Title: 14-3-3 protein epsilon (Ywhae) in Mus musculus [P62259] (entries 1 to 210 of 632)

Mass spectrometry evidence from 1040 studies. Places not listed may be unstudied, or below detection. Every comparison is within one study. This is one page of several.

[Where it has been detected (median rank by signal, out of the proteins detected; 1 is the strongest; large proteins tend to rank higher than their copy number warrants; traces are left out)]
- cultured hippocampal neurons; rank 4 of 4400 (1 study)
- midbrain; rank 5 of 5100 (1 study)
- frontal cortex; rank 8 of 4200 (3 studies, 4 to 27)
- GT1-7 cells; rank 9 of 3700 (1 study)
- neocortex; rank 11 of 5100 (1 study)
- pancreatic cancer organoids; rank 11 of 5100 (1 study)
- brainstem; rank 12 of 5000 (2 studies, 11 to 12)
- spinal cord macrophages; rank 15 of 8400 (1 study)
- C2C12 myoblasts; rank 7 of 1700 (1 study)
- calvarial osteoblasts; rank 15 of 4800 (1 study)
- γδT17 cells; rank 18 of 6100 (1 study)
- mini-oocytes; rank 18 of 6000 (1 study)
- primary neurons; rank 16 of 5000 (2 studies, 16 to 17)
- tenocytes; rank 19 of 6200 (1 study)
- Hoxb8 progenitor cells; rank 17 of 4800 (1 study)
- pancreatic cancer cells; rank 21 of 7100 (1 study)
- somites; rank 22 of 7500 (1 study)
- round spermatids; rank 22 of 6100 (2 studies, 12 to 31)
- cortical GFP-negative cells; rank 18 of 3900 (2 studies, 12 to 23)
- gastruloids; rank 22 of 5000 (1 study)
- head; rank 25 of 5800 (1 study)
- anterior presomitic mesoderm; rank 29 of 7500 (1 study)
- glomeruli; rank 34 of 9700 (1 study)
- ML-1 cells; rank 29 of 7000 (1 study)
- activated splenocytes; rank 25 of 5000 (1 study)
- posterior presomitic mesoderm; rank 32 of 7400 (1 study)
- ovary; rank 31 of 6900 (2 studies, 14 to 48)
- cortical neurons (Mus musculus with West Nile virus); rank 26 of 4800 (1 study)
- spermatocytes; rank 32 of 7000 (1 study)
- cerebellum; rank 23 of 3500 (12 studies, middle half 16 to 83)
- testis; rank 27 of 4800 (10 studies, middle half 20 to 41)
- Pfa1 cells; rank 25 of 4100 (1 study)
- prefrontal cortex; rank 30 of 5600 (4 studies, 15 to 46)
- dentate gyrus granule cell layer; rank 25 of 3700 (1 study)
- mixed forebrain culture; rank 24 of 3300 (1 study)
- cortical cultures (Mus musculus with Human alphaherpesvirus 1); rank 27 of 4100 (1 study)
- bone marrow inflammatory monocytes; rank 35 of 6700 (1 study)
- caudate putamen; rank 17 of 1500 (1 study)
- trachea; rank 16 of 1300 (1 study)
- cortical projection neurons; rank 17 of 1400 (1 study)
- cortico-hippocampal neurons; rank 28 of 3800 (1 study)
- microglia; rank 34 of 5600 (10 studies, middle half 25 to 55)
- hippocampal CA pyramidal cell layer; rank 28 of 3800 (1 study)
- spinal cord stem cell cultures; rank 33 of 4900 (1 study)
- Paneth cells; rank 32 of 4600 (1 study)
- Paneth cells (Mus musculus with Salmonella enterica); rank 32 of 4600 (1 study)
- striatum; rank 33 of 4700 (11 studies, middle half 20 to 62)
- oocytes and preimplantation embryos; rank 25 of 2600 (1 study)
- embryonic cerebral cortex; rank 38 of 6200 (2 studies, 24 to 53)
- medial forebrain bundle; rank 19 of 1500 (1 study)
- ventral mesencephalon; rank 19 of 1500 (1 study)
- peripheral nerve; rank 27 of 2900 (1 study)
- spinal cord neural stem cells; rank 37 of 5400 (1 study)
- inhibitory forebrain neurons; rank 31 of 3800 (1 study)
- ventral tegmental area; rank 30 of 3200 (1 study)
- pre-B cells; rank 29 of 3000 (2 studies, 25 to 33)
- cerebral cortex; rank 36 of 4400 (16 studies, middle half 21 to 62)
- neural stem cells; rank 33 of 3600 (4 studies, 16 to 46)
- LM3 cells; rank 42 of 5800 (1 study)
- brain; rank 37 of 4400 (48 studies, middle half 20 to 63)
- RAW264.7 cells (Mus musculus with Streptococcus suis); rank 30 of 2800 (1 study)
- podocytes; rank 42 of 5500 (2 studies, 39 to 45)
- adipose tissue; rank 46 of 6500 (1 study)
- T-cell blasts; rank 37 of 4100 (1 study)
- muscle satellite cells; rank 30 of 2700 (1 study)
- cortical neurons; rank 41 of 4900 (9 studies, middle half 31 to 44)
- hippocampal neurons; rank 50 of 7300 (2 studies, 44 to 57)
- olfactory bulb; rank 36 of 3600 (3 studies, 7 to 52)
- embryo head; rank 52 of 7400 (1 study)
- NCU10K cells; rank 37 of 3600 (1 study)
- lung adenocarcinoma cells; rank 46 of 5500 (1 study)
- cultured microglia; rank 52 of 7000 (1 study)
- thymus; rank 55 of 7800 (3 studies, 23 to 110)
- iKras PDAC cells; rank 45 of 5100 (1 study)
- fetal liver HSPCs; rank 39 of 3800 (1 study)
- Ba/F3 cells; rank 45 of 4900 (3 studies, 39 to 56)
- hippocampus; rank 41 of 4000 (48 studies, middle half 30 to 67)
- neural retina; rank 51 of 6200 (2 studies, 42 to 60)
- peritoneal mast cells; rank 45 of 4700 (1 study)
- forebrain excitatory neurons; rank 46 of 4700 (1 study)
- MPC3 cells; rank 34 of 2500 (1 study)
- AML cells; rank 51 of 5600 (1 study)
- nucleus pulposus; rank 45 of 4300 (1 study)
- bone marrow pro/pre-B cells; rank 45 of 4200 (1 study)
- neuroblastoma tumor; rank 64 of 8200 (2 studies, 28 to 99)
- hippocampal graft (Homo sapiens with Mus musculus); rank 62 of 7600 (1 study)
- glomerular endothelial cells; rank 45 of 4000 (1 study)
- Hoxb8-derived neutrophils; rank 45 of 3900 (1 study)
- neural progenitor cells; rank 35 of 2400 (3 studies, 27 to 45)
- tail tendon; rank 35 of 2300 (1 study)
- retinal progenitor cells; rank 50 of 4700 (1 study)
- activated T cells; rank 35 of 2300 (1 study)
- NIH-3T3 cells; rank 47 of 4100 (10 studies, middle half 30 to 78)
- B16 cells; rank 56 of 5600 (1 study)
- lens fiber cells; rank 36 of 2300 (1 study)
- peritoneal macrophages; rank 62 of 6800 (1 study)
- thalamus; rank 54 of 5200 (2 studies, 20 to 88)
- pluripotent stem cells; rank 63 of 7000 (1 study)
- lung fibroblasts; rank 64 of 7100 (1 study)
- small intestine; rank 55 of 5200 (3 studies, 12 to 140)
- hypothalamus; rank 48 of 3900 (9 studies, middle half 31 to 57)
- blood progenitor cells; rank 70 of 8300 (1 study)
- cortical cultures; rank 41 of 2700 (2 studies, 26 to 56)
- cortex; rank 40 of 2500 (5 studies, 9 to 130)
- embryonic stem cells; rank 56 of 4900 (26 studies, middle half 25 to 150)
- suprachiasmatic nucleus; rank 31 of 1500 (1 study)
- hippocampal slice culture; rank 34 of 1800 (1 study)
- skeletal muscle endothelial cells; rank 23 of 810 (1 study)
- C2C12 cells; rank 57 of 4900 (3 studies, 23 to 130)
- MutuDC cells; rank 66 of 6400 (1 study)
- BV-2 cells; rank 64 of 6000 (5 studies, 33 to 310)
- preMegE bone marrow progenitors; rank 55 of 4200 (1 study)
- retina; rank 53 of 3800 (14 studies, middle half 45 to 74)
- cortical astrocytes; rank 54 of 3900 (2 studies, 18 to 90)
- lymph node T cells; rank 73 of 7000 (1 study)
- motor cortex; rank 40 of 2100 (1 study)
- splenic red pulp macrophages; rank 71 of 6400 (1 study)
- reprogrammed hepatocytes; rank 55 of 3800 (1 study)
- intestinal dendritic cells; rank 22 of 580 (1 study)
- cortical thymic epithelial cells; rank 50 of 2900 (1 study)
- dorsal root ganglion; rank 83 of 7900 (3 studies, 29 to 94)
- brain endothelial cells; rank 52 of 3100 (7 studies, 24 to 210)
- granulosa cells; rank 54 of 3200 (1 study)
- 3T3-L1 adipocytes; rank 52 of 3000 (1 study)
- cone photoreceptors; rank 32 of 1100 (1 study)
- AML12 cells; rank 61 of 4100 (3 studies, 31 to 180)
- cardiac outflow tract; rank 76 of 6200 (1 study)
- peritoneal exudate cells; rank 67 of 4700 (1 study)
- bEnd.3 cells; rank 72 of 5300 (2 studies, 63 to 81)
- pericytes; rank 70 of 5000 (1 study)
- lung endothelial cells; rank 30 of 900 (1 study)
- visceral adipose tissue; rank 80 of 6300 (2 studies, 25 to 140)
- skin fibroblasts; rank 74 of 5400 (1 study)
- spermatogonia; rank 78 of 5900 (2 studies, 51 to 100)
- rod photoreceptors; rank 33 of 1100 (1 study)
- spinal cord; rank 58 of 3300 (6 studies, 18 to 77)
- bone marrow stromal cells; rank 29 of 800 (1 study)
- fibroblasts; rank 84 of 6400 (2 studies, 39 to 130)
- large intestine; rank 90 of 7300 (1 study)
- prostate; rank 59 of 3100 (2 studies, 56 to 62)
- subcutaneous adipose tissue; rank 85 of 6200 (2 studies, 25 to 140)
- intestinal organoids; rank 75 of 4600 (3 studies, 72 to 110)
- corpus callosum; rank 81 of 5100 (2 studies, 44 to 120)
- mesangial cells; rank 67 of 3500 (1 study)
- astrocytes; rank 96 of 6800 (2 studies, 65 to 130)
- Hepa 1-6 cells; rank 90 of 6100 (2 studies, 17 to 160)
- circle of Willis; rank 74 of 4000 (1 study)
- preCFU-E bone marrow progenitors; rank 78 of 4400 (1 study)
- nucleus accumbens; rank 48 of 1700 (4 studies, 14 to 110)
- colonic mucus; rank 46 of 1500 (1 study)
- germinal vesicle oocytes; rank 72 of 3800 (2 studies, 65 to 80)
- gonadal adipose tissue; rank 95 of 6400 (1 study)
- intestine; rank 93 of 6000 (4 studies, 30 to 190)
- CLU177 cells; rank 77 of 4100 (1 study)
- pancreatic epithelial cells; rank 88 of 5400 (1 study)
- cytotoxic T cells; rank 99 of 6600 (5 studies, 44 to 140)
- heart endothelial cells; rank 36 of 820 (1 study)
- sciatic nerve; rank 94 of 5500 (6 studies, 42 to 120)
- rectus femoris muscle; rank 66 of 2700 (1 study)
- LLC cells; rank 95 of 5500 (1 study)
- kidney glomerulus; rank 120 of 8800 (1 study)
- CGR8 cells; rank 100 of 6000 (1 study)
- lung; rank 96 of 5000 (22 studies, middle half 66 to 120)
- full-grown oocytes; rank 77 of 3200 (2 studies, 41 to 110)
- medial prefrontal cortex; rank 68 of 2400 (1 study)
- natural killer cells; rank 94 of 4600 (2 studies, 33 to 160)
- embryonic fibroblasts; rank 97 of 4800 (26 studies, middle half 65 to 170)
- mIMCD-3 cells; rank 100 of 5100 (2 studies, 86 to 120)
- diaphragm; rank 110 of 6100 (1 study)
- stomach; rank 130 of 7700 (3 studies, 19 to 440)
- Th2 cells; rank 120 of 7200 (2 studies, 97 to 150)
- Hoxb8-derived macrophages; rank 100 of 5100 (2 studies, 45 to 160)
- back skin; rank 87 of 3600 (1 study)
- B16-F10 cells; rank 120 of 7400 (1 study)
- lens; rank 81 of 3100 (2 studies, 68 to 94)
- spleen; rank 110 of 6100 (13 studies, middle half 48 to 220)
- aorta; rank 78 of 2800 (6 studies, 39 to 300)
- RAW264.7 cells; rank 92 of 3800 (6 studies, 40 to 240)
- 1-cell embryo; rank 67 of 2000 (2 studies, 61 to 73)
- 2-cell embryo; rank 66 of 1800 (2 studies, 60 to 71)
- EpH4 cells; rank 65 of 1800 (1 study)
- hepatoma cells; rank 140 of 8600 (1 study)
- oocytes; rank 70 of 2000 (8 studies, middle half 47 to 110)
- hematopoietic progenitor cells; rank 130 of 6600 (1 study)
- pancreatic islets; rank 120 of 5500 (7 studies, 20 to 140)
- blood basophils; rank 98 of 3700 (1 study)
- mammary tumor cells; rank 86 of 2800 (2 studies, 45 to 130)
- embryo; rank 120 of 5400 (2 studies, 25 to 220)
- colon (Mus musculus with Citrobacter rodentium); rank 110 of 4700 (1 study)
- MEF cells; rank 120 of 5100 (1 study)
- CD8+ T cells; rank 130 of 6500 (15 studies, middle half 100 to 240)
- MII oocytes; rank 100 of 3800 (4 studies, 33 to 150)
- cecum; rank 110 of 4200 (1 study)
- liver sinusoidal endothelial cells; rank 140 of 6500 (1 study)
- morula; rank 83 of 2400 (4 studies, 12 to 130)
- primary myoblasts; rank 120 of 5000 (2 studies, 110 to 130)
- small cell lung cancer cells; rank 130 of 5700 (1 study)
- lung tumor; rank 120 of 5000 (2 studies, 53 to 190)
- 4-cell embryo; rank 72 of 1700 (4 studies, 56 to 130)
- alveolar type 2 cells; rank 110 of 3700 (1 study)
- cecal submucosal edema; rank 79 of 2100 (1 study)
- late 2-cell embryo; rank 130 of 5200 (2 studies, 110 to 140)
- forebrain; rank 120 of 4700 (2 studies, 41 to 200)
- submandibular gland; rank 110 of 3900 (1 study)
- 8-cell embryo; rank 78 of 1900 (4 studies, 71 to 140)
- preosteoclasts; rank 130 of 5600 (1 study)
- muscle; rank 110 of 3500 (3 studies, 95 to 190)
- forepaw; rank 110 of 3500 (1 study)
- MIN6 cells; rank 140 of 5600 (2 studies, 55 to 220)
- late 1-cell embryo; rank 130 of 5200 (2 studies, 110 to 150)